## Saccharomyces cerevisiae MNL1 – ER degradation-enhancing alpha-mannosidase-like protein 1

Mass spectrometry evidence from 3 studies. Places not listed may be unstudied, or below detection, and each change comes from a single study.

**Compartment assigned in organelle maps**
endoplasmic reticulum | yeast cells

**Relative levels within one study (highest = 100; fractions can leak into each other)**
fractions of cultured cells: ER membranes, Rtn1 immunoisolation 100, carbonate-washed membranes 12, crude membranes 8, whole 6

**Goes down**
Saccharomyces cerevisiae chemostat cultures at dilution rate 0.2 per hour; nitrogen limitation (C/N 50) vs carbon limitation: 1.3x (n=2)